**TCDM_09216 (Protein kinase) in Trypanosoma cruzi**

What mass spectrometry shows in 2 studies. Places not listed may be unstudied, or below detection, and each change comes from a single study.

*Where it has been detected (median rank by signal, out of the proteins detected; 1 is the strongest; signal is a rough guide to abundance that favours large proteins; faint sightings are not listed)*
- cultured cells [#2200 of 3400 (2 studies, 1800 to 2500)]

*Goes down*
- metacyclic trypomastigotes vs epimastigotes [Trypanosoma cruzi Sylvio X10 metacyclic trypomastigotes purified from culture vs Trypanosoma cruzi Sylvio X10 epimastigotes from axenic culture]: 1.8x (n=4)
- amastigotes vs epimastigotes [Trypanosoma cruzi Sylvio X10 amastigotes purified from infected H9-C2 cardiomyocyte cultures vs Trypanosoma cruzi Sylvio X10 epimastigotes from axenic culture]: 5x (n=4)